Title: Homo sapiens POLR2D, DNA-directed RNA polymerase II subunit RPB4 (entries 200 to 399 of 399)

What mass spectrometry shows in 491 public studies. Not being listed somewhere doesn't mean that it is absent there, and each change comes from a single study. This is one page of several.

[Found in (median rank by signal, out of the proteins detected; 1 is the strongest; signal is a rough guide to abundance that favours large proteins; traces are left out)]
- MIA PaCa-2 cells: #3500 of 6500 (4 studies, 3200 to 3900)
- telencephalic organoids: #3400 of 5900 (1 study)
- breast: #3800 of 7300 (1 study)
- RKO cells: #3800 of 7400 (1 study)
- OCI-AML3 cells: #3200 of 5200 (2 studies, 2800 to 3600)
- A549 cells: #3800 of 7300 (13 studies, middle half 3200 to 4200)
- 22Rv1 cells: #3500 of 6200 (2 studies, 2900 to 4100)
- LPS141 cells: #3600 of 6600 (1 study)
- RS4;11 cells: #3400 of 5800 (1 study)
- H4 cells: #3200 of 5100 (1 study)
- Mast97 cells: #4200 of 8700 (1 study)
- hTERT RPE-1 cells: #4000 of 7800 (2 studies, 3700 to 4300)
- KG-1a cells: #3500 of 6000 (1 study)
- cultured breast cell line: #3800 of 6900 (1 study)
- AML blasts: #3200 of 5000 (1 study)
- granulosa cells: #3300 of 5200 (2 studies, 3000 to 3500)
- urothelial cells (Homo sapiens with BK polyomavirus): #3900 of 7500 (1 study)
- A549-ACE2 cells (Homo sapiens with Severe acute respiratory syndrome coronavirus 2): #3400 of 5700 (3 studies, 3000 to 4200)
- A549 cells (Homo sapiens with Influenza B virus): #3300 of 5300 (1 study)
- pluripotent stem cells: #3400 of 5600 (1 study)
- urothelial cells: #4000 of 7500 (1 study)
- A549-hACE2 cells: #3700 of 6700 (1 study)
- A549-hACE2 cells (Homo sapiens with Severe acute respiratory syndrome coronavirus 2): #3800 of 6700 (1 study)
- 2-cell embryo: #3600 of 6100 (1 study)
- A375 cells: #3800 of 6800 (7 studies, 2500 to 6100)
- NB4 cells: #3600 of 6000 (1 study)
- Kasumi-1 cells: #3100 of 4500 (3 studies, 1600 to 3800)
- peripheral blood mononuclear cells: #3600 of 5900 (3 studies, 1500 to 3700)
- MAST109 cells: #4300 of 8700 (1 study)
- MEL202 R625G-DEG cells: #4100 of 7900 (1 study)
- coronary artery endothelial cells: #3200 of 4800 (1 study)
- TEX cells: #3800 of 6800 (1 study)
- iPSC-derived neural cells: #4300 of 8300 (1 study)
- U-937 cells: #3700 of 6100 (4 studies, 1900 to 4700)
- prostate cancer cells: #4300 of 8400 (2 studies, 3500 to 5000)
- SU.86.86 cells: #4200 of 7900 (1 study)
- SK-MEL-28 cells: #4900 of 11000 (1 study)
- CD4+ T cells: #4100 of 7700 (2 studies, 3400 to 4900)
- WM239A cells: #4000 of 7200 (1 study)
- MCF7 cells: #3800 of 6600 (9 studies, middle half 2200 to 4000)
- germinal vesicle oocytes: #3700 of 6000 (1 study)
- Hs 578T cells: #3600 of 5800 (1 study)
- breast tumor: #3300 of 4900 (1 study)
- HFFF-TERT fibroblasts (Homo sapiens with Vaccinia virus): #4000 of 6900 (2 studies, 3500 to 4400)
- UT-7 cells: #3600 of 5900 (1 study)
- pancreas: #3800 of 6300 (2 studies, 3600 to 4000)
- ERα-CALUX cells: #3300 of 4700 (1 study)
- LNCaP AI cells: #4000 of 6700 (1 study)
- KG-1 cells: #3700 of 6000 (1 study)
- T24 cells: #4200 of 7700 (2 studies, 3100 to 5400)
- HFFF-TERT fibroblasts: #4000 of 6900 (2 studies, 3600 to 4400)
- SET-2 cells: #3700 of 5900 (1 study)
- memory T cells: #3600 of 5500 (1 study)
- PLB-985 cells: #3700 of 5900 (1 study)
- embryoid bodies: #4100 of 7200 (1 study)
- HEL92.1.7 cells: #3700 of 5800 (1 study)
- SK-N-BE(2) cells: #3600 of 5600 (1 study)
- KCNR cells: #4500 of 8700 (1 study)
- valve interstitial cells: #4200 of 7600 (1 study)
- transplanted colon organoids: #4000 of 6700 (1 study)
- GAMG cells: #4100 of 7000 (2 studies, 4000 to 4200)
- EGI-1 cells: #3800 of 5800 (1 study)
- Hep3B2.1-7 cells: #4000 of 6600 (1 study)
- Mono-Mac-6 cells: #3800 of 6000 (1 study)
- pleura: #3700 of 5500 (1 study)
- NCI-H1568 cells: #4200 of 7200 (1 study)
- MM6 cells: #3900 of 5900 (1 study)
- TT cells: #4500 of 8100 (1 study)
- SIG-M5 cells: #3800 of 5800 (1 study)
- iPSC-derived neurons: #4100 of 6600 (3 studies, 2200 to 5700)
- cholangiocytes: #4400 of 7500 (1 study)
- iPSC-derived microglia: #4100 of 6500 (1 study)
- DKFZ-BT66 cells: #3800 of 5700 (1 study)
- NCI-H2030 cells: #4100 of 6500 (2 studies, 3100 to 5100)
- SCaBER cells: #3700 of 5400 (1 study)
- melanoma cells: #4400 of 7400 (1 study)
- PL-21 cells: #3900 of 5700 (1 study)
- fibroblasts (Homo sapiens with Human betaherpesvirus 5): #4200 of 6900 (1 study)
- SKM-1 cells: #4000 of 6000 (1 study)
- ML-2 cells: #3900 of 5800 (1 study)
- A-498 cells: #4400 of 7400 (1 study)
- iPSC-derived retinal pigment epithelium: #4500 of 7600 (1 study)
- LNCaP cells: #4200 of 6600 (3 studies, 3900 to 6000)
- SKOV3-IP1 cells: #4200 of 6300 (1 study)
- pancreatic neuroendocrine neoplasm: #4400 of 7000 (1 study)
- A549 cells (Homo sapiens with Simian adenovirus Y25 with Severe acute respiratory syndrome coronavirus 2): #4200 of 6400 (1 study)
- white matter: #4400 of 6900 (1 study)
- OV231 cells: #4500 of 7200 (1 study)
- PC-3 cells: #4600 of 7500 (4 studies, 1600 to 5500)
- iPSC-derived neuronal cells: #4600 of 7600 (1 study)
- kidney tubular epithelial cells: #5100 of 9200 (1 study)
- OVCAR-3 cells: #5000 of 8700 (2 studies, 4800 to 5200)
- HPAC cells: #4200 of 6100 (1 study)
- ARPE-19 cells: #4900 of 8300 (1 study)
- KBM-7 cells: #4700 of 7500 (1 study)
- IMR-90 cells: #4700 of 7500 (1 study)
- TIG-3 cells: #4500 of 6700 (1 study)
- A431 cells: #4900 of 7900 (3 studies, 2400 to 5300)
- BT-20 cells: #5000 of 8100 (1 study)
- umbilical vein endothelial cells: #4500 of 6500 (1 study)
- HaCaT cells: #5300 of 9000 (2 studies, 4900 to 5700)
- SK-MEL-147 cells: #5000 of 8000 (1 study)
- glioblastoma cells: #4700 of 6800 (4 studies, 2300 to 6200)
- BLM cells: #5100 of 7700 (1 study)
- ovarian tumor: #5200 of 8100 (2 studies, 4600 to 5800)
- MCF7 and T47D cells: #5000 of 7400 (1 study)
- LS1034 cells: #5200 of 7900 (1 study)
- cultured cancer cells: #5400 of 8300 (1 study)
- foreskin fibroblasts: #5100 of 7200 (1 study)
- iPSC-derived dopaminergic neurons: #5600 of 8800 (1 study)
- colorectal tumor: #6000 of 10000 (1 study)
- HT-29 cells: #5700 of 9100 (3 studies, 3300 to 5900)
- JJN-3 cells: #5700 of 8400 (1 study)

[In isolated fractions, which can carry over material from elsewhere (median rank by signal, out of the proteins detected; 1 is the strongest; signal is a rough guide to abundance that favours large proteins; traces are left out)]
- U2OS cells, chromatin: #640 of 3600 (2 studies, 610 to 670)
- HEK293 cells, Sarkosyl-soluble fraction: #780 of 3300 (1 study)
- RPE1 cells, chromatin: #1200 of 4600 (1 study)
- LS1034 cells, culture medium: #1600 of 5700 (1 study)

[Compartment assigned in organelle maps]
- cytosol (UniProt gives nucleus): U2OS cells, SGBS preadipocytes
- nucleus: NCI-H1568 cells, HEK293 cells
- nucleus, including speckles: NCI-H322 cells

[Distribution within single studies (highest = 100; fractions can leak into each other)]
- bone cancer cell lines 100, endometrium cancer cell lines 76, autonomic ganglia cancer cell lines 69, upper aerodigestive tract cancer cell lines 65, down to thyroid cancer cells 36
- KYSE-270 cells 100, COR-L24 cells 74, SU.86.86 cells 47, TT cells 42
- PH5CH-LTm cells 100, PH5CM-LTb1 cells 93, PH5CH cells 72, Hep3B cells 64, down to PLC/PRF/5 cells 14
- NCI-H23 cells culture medium 100, NCI-H1975 cells culture medium 40, NCI-H1437 cells culture medium 29
- fractions of neural stem cells: nucleus 100, whole 45, cytosol 44

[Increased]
- human A549 cells | NS1 G184R vs NS1 G184 virus (F103/M106 background) | 1.6× (n=6)
- human A549 lung adenocarcinoma cells expressing ACE2 and H2B-mRFP, infected with SARS-CoV-2 | MDM2 knockout vs non-targeting control, both infected with SARS-CoV-2 | 1.5× (n=4)
- esophageal biopsies from humans | Barrett's esophagus vs normal esophagus | 2.2× (n=5)
- human FreeStyle 293-F (HEK293) suspension cells | AAV5 triple transfection (72 h) vs mock transfection | 5× (n=3)
- human HFF-1 foreskin fibroblasts | HCMV infection (72 h) vs mock, in wild-type cells | 1.6× (n=4)
- human induced pluripotent stem cells 201B7 vs human dermal fibroblasts HDF1388 in culture | iPSC 201B7 vs parental dermal fibroblasts | 2.4× (n=3)
- liver tissue from patients with hepatocellular carcinoma | hepatocellular carcinoma tumor vs adjacent non-tumor tissue | 2× (n=124)
- human MDA-MB-231BR breast cancer cells | Plasmax vs DMEM culture medium | quantified only in Plasmax (n=3)
- human high-grade serous ovarian cancer cells | MEK inhibitor (72 h) vs DMSO | 1.6× (n=3)
- human PaTu-8988T pancreatic cancer cells | 5 uM brequinar (24 h) vs DMSO | 1.3× (n=3)
- chromatin fraction of human U2OS cells | H2O2 (60 min) vs untreated | 1.7× (n=4)

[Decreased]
- human 1BR3-hTERT immortalized fibroblasts | 6 Gy irradiation (48 h) vs untreated, in PBRM1 knockout cells | 1.3× (n=2)
- human A1847 ovarian cancer cells | thalidomide-degrader-resistant vs parental | 4.4× (n=4)
- primary normal human bronchial epithelial cells (NHBE) grown in culture | DZNep vs vehicle, mock-infected | 2.3× (n=6)
- cultured human cells (FamC set) | Torin plus ATR inhibitor vs Torin alone | 1.4× (n=4)
- human HEK293 cells | BI03058451 (1 µM, 24 h) vs DMSO | 1.4× (n=3)
- human HEK293 cells | cycloheximide (100 µg/ml, 24 h) vs DMSO | 1.4× (n=3)
- human HEK293 cells | CC-885 (1 µM, 24 h) vs DMSO | 1.4× (n=3)
- human Huh7.5 hepatoma cells transduced with lentivirus | Zika virus infection vs mock, in empty-vector control cells | 1.7× (n=4)
- NP-40-soluble fraction of human IMR90 lung fibroblasts | replicative senescent vs proliferative, both ATP-supplemented | 2× (n=4)
- proliferative early-passage human IMR90 lung fibroblasts | serum starvation (0.01% FBS, 1 day) vs complete medium | 1.6× (n=3)
- induced hepatocytes differentiated from human iPSCs in culture vs human induced pluripotent stem cells | induced hepatocytes vs iPSCs, both control | 2.2× (n=5)
- human hiPSC-derived Ngn2-induced neurons vs human hiPSCs | Ngn2-induced neurons (18 days) vs hiPSCs | 4.1× (n=2)
- H9 human embryonic stem cells differentiating into induced neurons by NGN2 induction | day 2 vs day 0 of neuronal differentiation | 1.5× (n=2)
- H9 human embryonic stem cells differentiating into induced neurons by NGN2 induction | day 4 vs day 0 of neuronal differentiation | 1.4× (n=2)
- H9 human embryonic stem cells differentiating into induced neurons by NGN2 induction | day 12 vs day 0 of neuronal differentiation | 1.4× (n=2)
- day-12 induced neurons derived from human H9 embryonic stem cells | ATG12 knockout vs wild type | 1.5× (n=3)
- human iPSC-derived cells carrying doxycycline-inducible NGN2, cultured feeder-free | day 7 of neuronal induction vs undifferentiated iPSCs | 3× (n=3)
- human iPSC-derived cells carrying doxycycline-inducible NGN2, cultured feeder-free | day 14 of neuronal induction vs undifferentiated iPSCs | 3.8× (n=3)
- human KOLF2.1J iPSCs differentiated into neurons in culture | day 3 of neuronal differentiation vs undifferentiated iPSCs | 1.8× (n=5)
- human NGN3-inducible iPSC-derived neurons (NGN3m line) differentiated in culture | day 3 vs day 0 of doxycycline-induced NGN3 differentiation | 1.9× (n=3)
- human iPSC-derived (KOLF2.1J) neurons differentiated for 21 days | HSV-1 (MOI 1, 5 days) vs mock infection | 2.4× (n=3)
- human Ff-I01 iPSCs differentiated into hepatocyte-like cells in 2D culture | day 13 of differentiation vs day 0 iPSCs | 1.5× (n=3)
- human Ff-I01 iPSCs differentiated into hepatocyte-like cells in 2D culture | day 21 of differentiation vs day 0 iPSCs | 2× (n=3)
- human LUHMES cells differentiated towards neurons in culture | day 15 of differentiation vs day 0, wild type | 1.9× (n=3)
- human MCF7 breast cancer cells | STARD7 shRNA knockdown vs control shRNA | 1.7× (n=3)
- human MDA-MB-231 breast cancer cells | palbociclib (7 days) vs DMSO, in serum-containing medium | 1.9× (n=2)
- human MDA-MB-231 breast cancer cells | palbociclib (7 days) vs DMSO, serum-free medium for the last 24 h | 1.7× (n=3)
- human MIA PaCa-2 pancreatic cancer cells | hydroxychloroquine vs water control | 1.7× (n=3)
- human OCI-Ly18 diffuse large B cell lymphoma cells | DOT1L inhibitor plus EZH2 inhibitor vs DMSO | 1.5× (n=4)
- human OV231 ovarian cancer cells | wheldone (1 µM, 24 h) vs DMSO | 1.5× (n=3)
- human ReNcell neural stem cells differentiated into neurons | day 3 vs day 0 of neuronal induction, 2D culture | 1.5× (n=2)
- human ReNcell neural stem cells differentiated into neurons | day 8 vs day 0 of neuronal induction, 2D culture | 1.9× (n=2)
- human ReNcell neural stem cells differentiated into neurons | day 18 vs day 0 of neuronal induction, 2D culture | 2.1× (n=2)
- human ReNcell neural stem cells differentiated into neurons | day 8 vs day 0 of neuronal induction, 3D culture | 1.7× (n=2)
- human ReNcell neural stem cells differentiated into neurons | day 18 vs day 0 of neuronal induction, 3D culture | 2.7× (n=2)
- human SH-SY5Y neuroblastoma cells | FT671 vs DMSO, undifferentiated | 1.6× (n=3)
- human WaGa Merkel cell carcinoma cells | TA shRNA knockdown vs no knockdown, both with doxycycline for 9 days | 1.7× (n=3)
- human WI-38 fibroblast cells | aging vs control | 2.2×

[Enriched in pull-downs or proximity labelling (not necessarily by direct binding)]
- GFP-Trap pull-downs from human cells expressing GFP-RPB1 | GFP-RPB1 pull-down vs blocked beads, UV-irradiated wild-type cells | 400× (n=4)
- GFP pull-downs from chromatin-enriched fractions of human cells | GFP-ELOF1 pull-down vs GFP alone, untreated | quantified only in ELOF1 (n=4)
- GFP pull-downs from chromatin-enriched fractions of human cells | mutant GFP-ELOF1 pull-down vs GFP alone, after UV | quantified only in ELOF1 mutant UV (n=4)
- anti-FLAG pull-downs from human DU145 cells | SpCas9-Flag pull-down vs negative control pull-down | quantified only in SpCas9-Flag (n=3)
- streptavidin pull-downs of BioID-labelled proteins from human Flp-In T-REx 293 cells | PIH1D1 BioID vs EGFP BioID, with FBS | quantified only in PIH1D1 FBS (n=3)
- streptavidin pull-downs of BioID-labelled proteins from human Flp-In T-REx 293 cells | PIH1D1 BioID vs EGFP BioID, starvation | quantified only in PIH1D1 starved (n=3)
- streptavidin pull-downs of BioID-labelled proteins from human Flp-In T-REx 293 cells | UXT BioID vs EGFP BioID, with FBS | quantified only in UXT FBS (n=3)
- anti-FLAG pull-downs from human haploid cells infected with influenza A/PR8 virus | PB2-FLAG virus pull-down vs untagged virus pull-down, in wild-type cells | quantified only in WT cells, PB2-FLAG (n=9)
- GFP-Trap pull-downs from chromatin-enriched extracts of human HCT116 cells | CSA-mClover pull-down vs untagged parental cell pull-down, UV-irradiated cells | 5.4× (n=2)
- Strep-Tactin pull-downs from human HEK293T cell lysate | H1.2 pull-down vs empty beads | 90× (n=3)
- Strep-Tactin pull-downs from human HEK293T cell lysate | ubiquitin pull-down vs empty beads | 4.4× (n=3)
- anti-FLAG pull-downs from human HEK293T cells transiently transfected with 3xFLAG constructs | 3xFLAG-DIDO3 pull-down vs empty vector | quantified only in DIDO3 (n=3)
- anti-FLAG pull-downs from human HEK293T cells transiently transfected with 3xFLAG constructs | 3xFLAG-DIDO3 ΔN pull-down vs empty vector | quantified only in DIDO3 ΔN (n=3)
- anti-MFN2 immunoprecipitations from human MShef11 embryonic stem cells vs anti-IgG control immunoprecipitations from human MShef11 embryonic stem cells | MFN2 pull-down vs IgG control pull-down, in wild-type cells | quantified only in WT MFN2 IP (n=3)
- anti-IgG, anti-CXXC1 and anti-SETD1 immunoprecipitations from human multiple myeloma cells | CXXC1 pull-down vs IgG control | quantified only in CXXC1 IP (n=4)
- GFP-Trap pull-downs from human RPE1-hTERT cells expressing GFP-LEO1 | GFP-LEO1 pull-down vs blocked beads, UV-irradiated cells | quantified only in LEO1 UV (n=4)
- anti-GFP pull-downs from the chromatin-enriched fraction of human U2OS cells expressing GFP-tagged proteins | GFP-CSB pull-down vs GFP-NLS alone | 7.3× (n=3)
- anti-HA pull-downs of the chromatin fraction from human U2OS SPT6-AID cells | HA-RPB3 pull-down vs untagged control pull-down | quantified only in HA-RPB3 control (n=3)

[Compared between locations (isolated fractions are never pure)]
- Homo sapiens culture medium | CAF secretome vs colorectal cancer cell secretome | 1.3× lower (n=9)
- Homo sapiens CD4+ T cells | nucleus vs cytosol, resting cells | 6.7× higher (n=3)
- Homo sapiens cultured cells | nucleus vs cytoplasm in mock-infected cells | 12× higher (n=4)
- Homo sapiens foreskin fibroblasts | nuclear vs cytoplasmic fraction, mock-infected | 5.1× higher (n=3)
- Homo sapiens | HepG2 cells vs PH5CH hepatocytes | 3.9× lower (n=3)
- human neural stem cells | nucleus vs whole cell input | 2.2× higher (n=4)
- human neural stem cells | nucleus vs cytosol | 2.2× higher (n=4)
- Homo sapiens | SCC-25 cells vs HSC-6 cells | 1.5× lower (n=3)